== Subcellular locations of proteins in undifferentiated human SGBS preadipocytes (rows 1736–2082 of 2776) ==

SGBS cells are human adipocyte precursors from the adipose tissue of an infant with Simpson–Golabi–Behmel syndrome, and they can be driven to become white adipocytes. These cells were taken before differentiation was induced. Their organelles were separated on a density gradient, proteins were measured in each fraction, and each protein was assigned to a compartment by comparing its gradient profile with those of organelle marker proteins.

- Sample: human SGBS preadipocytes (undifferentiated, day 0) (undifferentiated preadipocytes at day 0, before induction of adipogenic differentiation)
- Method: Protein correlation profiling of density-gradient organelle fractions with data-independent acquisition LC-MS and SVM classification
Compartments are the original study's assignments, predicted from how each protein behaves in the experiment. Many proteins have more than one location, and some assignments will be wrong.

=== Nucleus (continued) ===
gene	accession	name	note
APOBEC3A	P31941	DNA dC->dU-editing enzyme APOBEC-3A	
APTX	Q7Z2E3	Aprataxin	
AQR	O60306	RNA helicase aquarius	
ARID1A	A0A1B0GTU5	AT-rich interaction domain 1A	
ARID1B	A0A1B0GTJ8	AT-rich interaction domain 1B	
ARIH2	O95376	E3 ubiquitin-protein ligase ARIH2	
ARNT	P27540	Aryl hydrocarbon receptor nuclear translocator	
ATPAF2	Q8N5M1	ATP synthase mitochondrial F1 complex assembly factor 2	annotated in UniProt as mitochondrion
ATRX	P46100	Transcriptional regulator ATRX	
ATXN1	P54253	Ataxin-1	
BANP	Q8N9N5	Protein BANP	
BBS9	A0A5F9ZH14	Bardet-Biedl syndrome 9	
BCAS2	O75934	Pre-mRNA-splicing factor SPF27	
BCL2L12	Q9HB09	Bcl-2-like protein 12	
BCL2L2	Q92843	Bcl-2-like protein 2	annotated in UniProt as mitochondrion
BCL9L	Q86UU0	B-cell CLL/lymphoma 9-like protein	
BIVM-ERCC5	A0A1W2PS85	DNA excision repair protein ERCC-5	
BOP1	Q14137	Ribosome biogenesis protein BOP1	
BRAT1	Q6PJG6	Integrator complex assembly factor BRAT1	
BRD4	O60885	Bromodomain-containing protein 4	
BRD9	Q9H8M2	Bromodomain-containing protein 9	
BRF1	Q92994	Transcription factor IIIB 90 kDa subunit	
BRIX1	Q8TDN6	Ribosome biogenesis protein BRX1 homolog	
BUB3	O43684	Mitotic checkpoint protein BUB3	
C19orf53	A0A0A0MQS3	Chromosome 19 open reading frame 53	
C1orf174	Q8IYL3	UPF0688 protein C1orf174	
CBX1	P83916	Chromobox protein homolog 1	
CCAR1	Q8IX12	Cell division cycle and apoptosis regulator protein 1	annotated in UniProt as cytoplasm and perinuclear region
CCAR2	Q8N163	Cell cycle and apoptosis regulator protein 2	
CCNH	A0A2R8YEM2	Cyclin-H	
CCNK	O75909	Cyclin-K	
CCNT1	O60563	Cyclin-T1	
CCNT2	O60583	Cyclin-T2	
CD200	P41217	OX-2 membrane glycoprotein	annotated in UniProt as cell membrane
CD2BP2	O95400	CD2 antigen cytoplasmic tail-binding protein 2	
CDC5L	Q99459	Cell division cycle 5-like protein	
CDC73	Q6P1J9	Parafibromin	
CDK13	A0A2R8Y4Z0	Cyclin dependent kinase 13	
CDK7	P50613	Cyclin-dependent kinase 7	
CDK9	P50750	Cyclin-dependent kinase 9	
CEBPB	P17676	CCAAT/enhancer-binding protein beta	
CEBPZ	Q03701	CCAAT/enhancer-binding protein zeta	
CENPV	Q7Z7K6	Centromere protein V	
CHD4	A0A2R8Y521	Chromodomain-helicase-DNA-binding protein 4	
CHD8	Q9HCK8	Chromodomain-helicase-DNA-binding protein 8	
CHERP	Q8IWX8	Calcium homeostasis endoplasmic reticulum protein	annotated in UniProt as cytoplasm and perinuclear region
CHFR	Q96EP1	E3 ubiquitin-protein ligase CHFR	
CHIC2	Q9UKJ5	Cysteine-rich hydrophobic domain-containing protein 2	annotated in UniProt as cell membrane and cytoplasmic vesicle
CLASRP	Q8N2M8	CLK4-associating serine/arginine rich protein	
CLK2	P49760	Dual specificity protein kinase CLK2	
CLK3	P49761	Dual specificity protein kinase CLK3	
CMAS	Q8NFW8	N-acylneuraminate cytidylyltransferase	
CMC2	Q9NRP2	COX assembly mitochondrial protein 2 homolog	annotated in UniProt as mitochondrion
CMSS1	Q9BQ75	Protein CMSS1	
CMTR1	Q8N1G2	Cap-specific mRNA (nucleoside-2'-O-)-methyltransferase 1	
CNN1	P51911	Calponin-1	
COQ7	Q99807	NADPH-dependent 3-demethoxyubiquinone 3-hydroxylase, mitochondrial	
CPSF3	Q9UKF6	Cleavage and polyadenylation specificity factor subunit 3	
CPSF4	O95639	Cleavage and polyadenylation specificity factor subunit 4	
CPSF6	Q16630	Cleavage and polyadenylation specificity factor subunit 6	
CPSF7	Q8N684	Cleavage and polyadenylation specificity factor subunit 7	
CREB1	P16220	Cyclic AMP-responsive element-binding protein 1	
CREBBP	Q92793	CREB-binding protein	
CRYBG1	Q9Y4K1	Beta/gamma crystallin domain-containing protein 1	
CSRP2	Q16527	Cysteine and glycine-rich protein 2	
CSTF1	Q05048	Cleavage stimulation factor subunit 1	
CSTF2	P33240	Cleavage stimulation factor subunit 2	
CSTF3	Q12996	Cleavage stimulation factor subunit 3	
CTBP1	Q13363	C-terminal-binding protein 1	
CTBP2	P56545	C-terminal-binding protein 2	
CTCF	A0A2R8Y595	Transcriptional repressor CTCF	
CTR9	Q6PD62	RNA polymerase-associated protein CTR9 homolog	
CUL4B	A0A669KAX4	Cullin-4B	
CWC22	Q9HCG8	Pre-mRNA-splicing factor CWC22 homolog	
CWC27	Q6UX04	Spliceosome-associated protein CWC27 homolog	
DAPK3	O43293	Death-associated protein kinase 3	
DCAF10	Q5QP82	DDB1- and CUL4-associated factor 10	
DCAF13	A0A087WT20	DDB1- and CUL4-associated factor 13	
DCAF5	Q96JK2	DDB1- and CUL4-associated factor 5	
DDB1	Q16531	DNA damage-binding protein 1	
DDB2	Q92466	DNA damage-binding protein 2	
DDX10	Q13206	Probable ATP-dependent RNA helicase DDX10	
DDX17	A0A1X7SBZ2	RNA helicase	
DDX18	Q9NVP1	ATP-dependent RNA helicase DDX18	
DDX23	Q9BUQ8	Probable ATP-dependent RNA helicase DDX23	
DDX24	Q9GZR7	ATP-dependent RNA helicase DDX24	
DDX31	Q9H8H2	ATP-dependent DNA helicase DDX31	
DDX39A	O00148	ATP-dependent RNA helicase DDX39A	
DDX39B	Q13838	Spliceosome RNA helicase DDX39B	
DDX42	Q86XP3	ATP-dependent RNA helicase DDX42	
DDX46	A0A0C4DG89	Probable ATP-dependent RNA helicase DDX46	
DDX47	Q9H0S4	Probable ATP-dependent RNA helicase DDX47	
DDX5	P17844	Probable ATP-dependent RNA helicase DDX5	
DDX50	Q9BQ39	ATP-dependent RNA helicase DDX50	
DDX54	Q8TDD1	ATP-dependent RNA helicase DDX54	
DDX55	Q8NHQ9	ATP-dependent RNA helicase DDX55	
DHX15	O43143	ATP-dependent RNA helicase DHX15	
DHX16	O60231	Pre-mRNA-splicing factor ATP-dependent RNA helicase DHX16	
DHX9	Q08211	ATP-dependent RNA helicase A	
DKC1	O60832	H/ACA ribonucleoprotein complex subunit DKC1	
DNAJB6	A0A0J9YX62	DnaJ heat shock protein family (Hsp40) member B6	
DNTTIP2	Q5QJE6	Deoxynucleotidyltransferase terminal-interacting protein 2	
DPF2	Q92785	Zinc finger protein ubi-d4	
DUS1L	Q6P1R4	tRNA-dihydrouridine(16/17) synthase [NAD(P)(+)]-like	
DZIP3	Q86Y13	E3 ubiquitin-protein ligase DZIP3	annotated in UniProt as cytoplasm
EBF3	Q9H4W6	Transcription factor COE3	
EBNA1BP2	Q99848	Probable rRNA-processing protein EBP2	
EFTUD2	Q15029	116 kDa U5 small nuclear ribonucleoprotein component	
EHMT1	A0A1B0GU48	Euchromatic histone lysine methyltransferase 1	
EHMT2	A0A0G2JIR1	[histone H3]-lysine(9) N-methyltransferase	
EIF4A3	P38919	Eukaryotic initiation factor 4A-III	
ELAVL1	Q15717	ELAV-like protein 1	
EP300	A0A669KB12	histone acetyltransferase	
ERCC2	P18074	General transcription and DNA repair factor IIH helicase subunit XPD	
ERCC3	A0A2R8Y6W8	General transcription and DNA repair factor IIH helicase/translocase subunit XPB	
ERCC4	Q92889	DNA repair endonuclease XPF	
ERCC6	Q03468	DNA excision repair protein ERCC-6	
ERH	P84090	Enhancer of rudimentary homolog	
ESF1	Q9H501	ESF1 homolog	
ESRRA	A0A6E1WCP9	Steroid hormone receptor ERR1	
EWSR1	Q01844	RNA-binding protein EWS	
EXOSC1	Q9Y3B2	Exosome complex component CSL4	
EXOSC2	Q13868	Exosome complex component RRP4	
EXOSC3	Q9NQT5	Exosome complex component RRP40	
EXOSC4	Q9NPD3	Exosome complex component RRP41	
EXOSC5	Q9NQT4	Exosome complex component RRP46	
EXOSC9	Q06265	Exosome complex component RRP45	
FAM98B	Q52LJ0	Protein FAM98B	
FBL	P22087	rRNA 2'-O-methyltransferase fibrillarin	
FBLN2	P98095	Fibulin-2	annotated in UniProt as secreted and extracellular space
FEN1	P39748	Flap endonuclease 1	
FER	P16591	Tyrosine-protein kinase Fer	
FN1	P02751	Fibronectin	annotated in UniProt as secreted and extracellular space
FNBP4	Q8N3X1	Formin-binding protein 4	
FOXC2	Q99958	Forkhead box protein C2	
FOXK1	P85037	Forkhead box protein K1	
FOXP1	A0A0B4J2F3	Forkhead box P1	
FSHR	P23945	Follicle-stimulating hormone receptor	annotated in UniProt as cell membrane
FTO	A0A1B0GTC3	Alpha-ketoglutarate-dependent dioxygenase FTO	
FUBP1	Q96AE4	Far upstream element-binding protein 1	
FUS	P35637	RNA-binding protein FUS	
FYTTD1	Q96QD9	UAP56-interacting factor	
GABPA	Q06546	GA-binding protein alpha chain	
GADD45GIP1	Q8TAE8	Large ribosomal subunit protein mL64	
GAN	Q9H2C0	Gigaxonin	annotated in UniProt as cytoplasm and cytoskeleton
GATAD2A	Q86YP4	Transcriptional repressor p66-alpha	
GATAD2B	A0A0U1RRM1	GATA zinc finger domain containing 2B	
GMPS	P49915	GMP synthase [glutamine-hydrolyzing]	annotated in UniProt as cytoplasm and cytosol
GNL3	Q9BVP2	Guanine nucleotide-binding protein-like 3	
GPKOW	Q92917	G-patch domain and KOW motifs-containing protein	
GTF2E2	P29084	Transcription initiation factor IIE subunit beta	
GTF2F1	P35269	General transcription factor IIF subunit 1	
GTF2H2C	Q6P1K8	General transcription factor IIH subunit 2-like protein	
GTF2I	A0A494C1K3	General transcription factor II-I	
GTF3C1	Q12789	General transcription factor 3C polypeptide 1	
GTPBP4	Q9BZE4	GTP-binding protein 4	
H1-0	P07305	Histone H1.0	
H1-2	P16403	Histone H1.2	
H1-4	P10412	Histone H1.4	
H2AC20	Q16777	Histone H2A type 2-C	
H2AC21	Q8IUE6	Histone H2A type 2-B	
H2AC4	P04908	Histone H2A type 1-B/E	
H2AZ1	P0C0S5	Histone H2A.Z	
H2BC12	O60814	Histone H2B type 1-K	
H3-3A	P84243	Histone H3.3	
H3C15	Q71DI3	Histone H3.2	
H4C1	P62805	Histone H4	
HAT1	O14929	Histone acetyltransferase type B catalytic subunit	
HCFC1	P51610	Host cell factor 1	
HDAC1	Q13547	Histone deacetylase 1	
HDAC2	Q92769	Histone deacetylase 2	
HDGF	P51858	Hepatoma-derived growth factor	
HDGFL2	Q7Z4V5	Hepatoma-derived growth factor-related protein 2	
HEATR1	Q5T3Q7	HEAT repeat-containing protein 1	
HEATR3	Q7Z4Q2	HEAT repeat-containing protein 3	
HEXIM1	O94992	Protein HEXIM1	
HIVEP2	P31629	Transcription factor HIVEP2	
HLTF	A0A0C4DGA6	Helicase-like transcription factor	
HMG20A	Q9NP66	High mobility group protein 20A	
HMGN1	P05114	Non-histone chromosomal protein HMG-14	
HMGN2	P05204	Non-histone chromosomal protein HMG-17	
HMGN3	A0A087WZE9	High mobility group nucleosome-binding domain-containing protein 3	
HNRNPA0	Q13151	Heterogeneous nuclear ribonucleoprotein A0	
HNRNPA1	P09651	Heterogeneous nuclear ribonucleoprotein A1	
HNRNPA1L2	Q32P51	Heterogeneous nuclear ribonucleoprotein A1-like 2	
HNRNPA2B1	P22626	Heterogeneous nuclear ribonucleoproteins A2/B1	
HNRNPA3	P51991	Heterogeneous nuclear ribonucleoprotein A3	
HNRNPAB	Q99729	Heterogeneous nuclear ribonucleoprotein A/B	
HNRNPC	P07910	Heterogeneous nuclear ribonucleoproteins C1/C2	
HNRNPDL	A0A087WUK2	Heterogeneous nuclear ribonucleoprotein D-like	
HNRNPF	P52597	Heterogeneous nuclear ribonucleoprotein F	
HNRNPH1	P31943	Heterogeneous nuclear ribonucleoprotein H	
HNRNPH2	P55795	Heterogeneous nuclear ribonucleoprotein H2	
HNRNPH3	P31942	Heterogeneous nuclear ribonucleoprotein H3	
HNRNPK	P61978	Heterogeneous nuclear ribonucleoprotein K	
HNRNPL	P14866	Heterogeneous nuclear ribonucleoprotein L	
HNRNPU	Q00839	Heterogeneous nuclear ribonucleoprotein U	
HNRNPUL2	Q1KMD3	Heterogeneous nuclear ribonucleoprotein U-like protein 2	
HP1BP3	Q5SSJ5	Heterochromatin protein 1-binding protein 3	
HSPG2	P98160	Basement membrane-specific heparan sulfate proteoglycan core protein	annotated in UniProt as secreted and extracellular space
HTATSF1	O43719	17S U2 SnRNP complex component HTATSF1	
IK	Q13123	Protein Red	
ILF2	Q12905	Interleukin enhancer-binding factor 2	
ILF3	Q12906	Interleukin enhancer-binding factor 3	
INPP1	P49441	Inositol polyphosphate 1-phosphatase	
INTS1	Q8N201	Integrator complex subunit 1	
INTS11	Q5TA45	Integrator complex subunit 11	
INTS13	Q9NVM9	Integrator complex subunit 13	
INTS3	Q68E01	Integrator complex subunit 3	
INTS7	Q9NVH2	Integrator complex subunit 7	
IRF2BP2	Q7Z5L9	Interferon regulatory factor 2-binding protein 2	
IRF2BPL	Q9H1B7	Probable E3 ubiquitin-protein ligase IRF2BPL	
ISOC2	Q96AB3	Isochorismatase domain-containing protein 2	
IWS1	Q96ST2	Protein IWS1 homolog	
JMJD6	Q6NYC1	Bifunctional arginine demethylase and lysyl-hydroxylase JMJD6	
JUND	P17535	Transcription factor JunD	
KDELR3	O43731	ER lumen protein-retaining receptor 3	annotated in UniProt as endoplasmic reticulum and Golgi
KDM1A	O60341	Lysine-specific histone demethylase 1A	
KDM3B	Q7LBC6	Lysine-specific demethylase 3B	
KDM4B	A0A0C4DFL8	Lysine-specific demethylase 4B	
KHDRBS1	Q07666	KH domain-containing, RNA-binding, signal transduction-associated protein 1	
KHDRBS3	O75525	KH domain-containing, RNA-binding, signal transduction-associated protein 3	
KPNA4	O00629	Importin subunit alpha-3	
KPNA6	O60684	Importin subunit alpha-7	
KRR1	Q13601	KRR1 small subunit processome component homolog	
KRT18	P05783	Keratin, type I cytoskeletal 18	
KYAT1	A0A494C066	Kynurenine--oxoglutarate transaminase 1	
LACC1	Q8IV20	Purine nucleoside phosphorylase LACC1	
LARP7	Q4G0J3	La-related protein 7	
LENG1	Q96BZ8	Leukocyte receptor cluster member 1	
LEO1	Q8WVC0	RNA polymerase-associated protein LEO1	
LIG3	P49916	DNA ligase 3	
LIG4	A0A0C4DGV9	DNA ligase	
LIN7B	Q9HAP6	Protein lin-7 homolog B	annotated in UniProt as cell membrane and basolateral cell membrane
LMNA	A0A6Q8PFJ0	Prelamin-A/C	
LMNB1	P20700	Lamin-B1	
LMNB2	Q03252	Lamin-B2	
LOXL1	Q08397	Lysyl oxidase homolog 1	annotated in UniProt as secreted and extracellular space
LRRC41	A0A087WTU1	Leucine-rich repeat-containing protein 41	
LSM3	P62310	U6 snRNA-associated Sm-like protein LSm3	
LSM6	P62312	U6 snRNA-associated Sm-like protein LSm6	
LSM8	O95777	U6 snRNA-associated Sm-like protein LSm8	
LTBP1	Q14766	Latent-transforming growth factor beta-binding protein 1	annotated in UniProt as secreted and extracellular space
LUC7L	Q9NQ29	Putative RNA-binding protein Luc7-like 1	
LUZP1	Q86V48	Leucine zipper protein 1	
MACROH2A1	O75367	Core histone macro-H2A.1	
MATN2	O00339	Matrilin-2	annotated in UniProt as secreted
MAX	P61244	Protein max	
MAZ	P56270	Myc-associated zinc finger protein	
MCM2	P49736	DNA replication licensing factor MCM2	
MCM3AP	O60318	Germinal-center associated nuclear protein	
MCM6	Q14566	DNA replication licensing factor MCM6	
MCM7	P33993	DNA replication licensing factor MCM7	
MDC1	Q14676	Mediator of DNA damage checkpoint protein 1	
MDN1	Q9NU22	Midasin	
MECP2	P51608	Methyl-CpG-binding protein 2	
MED1	Q15648	Mediator of RNA polymerase II transcription subunit 1	
MED12	Q93074	Mediator of RNA polymerase II transcription subunit 12	
MED14	O60244	Mediator of RNA polymerase II transcription subunit 14	
MED15	Q96RN5	Mediator of RNA polymerase II transcription subunit 15	
MED16	Q9Y2X0	Mediator of RNA polymerase II transcription subunit 16	
MED20	Q9H944	Mediator of RNA polymerase II transcription subunit 20	
MED23	Q5JWT2	Mediator of RNA polymerase II transcription subunit 23	
MED27	Q6P2C8	Mediator of RNA polymerase II transcription subunit 27	
MED30	Q96HR3	Mediator of RNA polymerase II transcription subunit 30	
MED8	Q96G25	Mediator of RNA polymerase II transcription subunit 8	
MEF2D	Q14814	Myocyte-specific enhancer factor 2D	
METTL16	Q86W50	RNA N(6)-adenosine-methyltransferase METTL16	
METTL3	Q86U44	N(6)-adenosine-methyltransferase catalytic subunit METTL3	
MFAP1	P55081	Microfibrillar-associated protein 1	
MFAP2	P55001	Microfibrillar-associated protein 2	annotated in UniProt as secreted and extracellular space
MFSD8	A0A286YF00	Major facilitator superfamily domain containing 8	
MICALL2	Q8IY33	MICAL-like protein 2	annotated in UniProt as cell membrane and cell junction
MIER1	Q8N108	Mesoderm induction early response protein 1	
MLF2	Q15773	Myeloid leukemia factor 2	
MLH1	A0A669KAW3	DNA mismatch repair protein MLH1	
MNAT1	P51948	CDK-activating kinase assembly factor MAT1	
MORC3	Q14149	MORC family CW-type zinc finger protein 3	
MORF4L1	Q9UBU8	Mortality factor 4-like protein 1	
MORF4L2	Q15014	Mortality factor 4-like protein 2	
MPHOSPH10	O00566	U3 small nucleolar ribonucleoprotein protein MPP10	
MPHOSPH8	Q99549	M-phase phosphoprotein 8	
MRE11	P49959	Double-strand break repair protein MRE11	
MRPL34	Q9BQ48	Large ribosomal subunit protein bL34m	annotated in UniProt as mitochondrion
MRPL45	A0A087X2D5	Large ribosomal subunit protein mL45	
MRPL57	Q9BQC6	Large ribosomal subunit protein mL63	annotated in UniProt as mitochondrion
MRPS15	P82914	Small ribosomal subunit protein uS15m	annotated in UniProt as mitochondrion
MSH2	P43246	DNA mismatch repair protein Msh2	
MSH6	A0A494C0M1	DNA mismatch repair protein	
MTA1	Q13330	Metastasis-associated protein MTA1	
MTA2	O94776	Metastasis-associated protein MTA2	
MTREX	P42285	Exosome RNA helicase MTR4	
MYBBP1A	Q9BQG0	Myb-binding protein 1A	
MYEF2	A0A0A0MR39	Myelin expression factor 2	
MYLK	Q15746	Myosin light chain kinase, smooth muscle	annotated in UniProt as cytoplasm and cell projection
NAB2	Q15742	NGFI-A-binding protein 2	
NABP1	Q96AH0	SOSS complex subunit B2	
NACC1	Q96RE7	Nucleus accumbens-associated protein 1	
NACC2	Q96BF6	Nucleus accumbens-associated protein 2	
NAE1	Q13564	NEDD8-activating enzyme E1 regulatory subunit	annotated in UniProt as cell membrane
NASP	P49321	Nuclear autoantigenic sperm protein	
NAT10	Q9H0A0	RNA cytidine acetyltransferase	
NBN	O60934	Nibrin	
NCBP1	Q09161	Nuclear cap-binding protein subunit 1	
NCBP3	Q53F19	Nuclear cap-binding protein subunit 3	
NCL	P19338	Nucleolin	
NCOR1	O75376	Nuclear receptor corepressor 1	
NDUFV2	P19404	NADH dehydrogenase [ubiquinone] flavoprotein 2, mitochondrial	annotated in UniProt as mitochondrion
NEFM	P07197	Neurofilament medium polypeptide	annotated in UniProt as cytoplasm and cytoskeleton
NEK6	Q9HC98	Serine/threonine-protein kinase Nek6	
NELFA	A0A0C4DFX9	Negative elongation factor complex member A	
NELFB	A0A5H1ZRP4	Negative elongation factor B	
NELFE	A0A0A0MT02	Negative elongation factor complex member E	
NES	P48681	Nestin	
NFATC2IP	Q8NCF5	NFATC2-interacting protein	
NFIA	Q12857	Nuclear factor 1 A-type	
NFIB	A0A1B0GU97	Nuclear factor 1	
NFIC	A0A286YEX4	Nuclear factor 1	
NFIX	Q14938	Nuclear factor 1 X-type	
NID1	P14543	Nidogen-1	annotated in UniProt as secreted and extracellular space
NID2	Q14112	Nidogen-2	annotated in UniProt as secreted and extracellular space
NIFK	Q9BYG3	MKI67 FHA domain-interacting nucleolar phosphoprotein	
NIPBL	A0A590UJS4	Nipped-B protein	
NOC3L	Q8WTT2	Nucleolar complex protein 3 homolog	
NOL10	Q9BSC4	Nucleolar protein 10	
NOL11	Q9H8H0	Nucleolar protein 11	
NOL9	Q5SY16	Polynucleotide 5'-hydroxyl-kinase NOL9	
NOLC1	A0A0A0MRM9	Nucleolar and coiled-body phosphoprotein 1	
NONO	Q15233	Non-POU domain-containing octamer-binding protein	
NOP2	P46087	28S rRNA (cytosine(4447)-C(5))-methyltransferase	
NOP56	O00567	Nucleolar protein 56	
NPEPL1	Q8NDH3	Probable aminopeptidase NPEPL1	
NPM1	P06748	Nucleophosmin	
NPM3	O75607	Nucleoplasmin-3	
NPRL3	Q12980	GATOR1 complex protein NPRL3	annotated in UniProt as lysosome
NRM	Q8IXM6	Nurim	
NSA2	O95478	Ribosome biogenesis protein NSA2 homolog	
NSRP1	Q9H0G5	Nuclear speckle splicing regulatory protein 1	
NUDT16L1	Q9BRJ7	Tudor-interacting repair regulator protein	
NUDT21	O43809	Cleavage and polyadenylation specificity factor subunit 5	
NUMA1	Q14980	Nuclear mitotic apparatus protein 1	
NUP107	P57740	Nuclear pore complex protein Nup107	
NUP133	Q8WUM0	Nuclear pore complex protein Nup133	
NUP153	P49790	Nuclear pore complex protein Nup153	
NUP155	O75694	Nuclear pore complex protein Nup155	
NUP160	Q12769	Nuclear pore complex protein Nup160	
NUP188	Q5SRE5	Nucleoporin NUP188	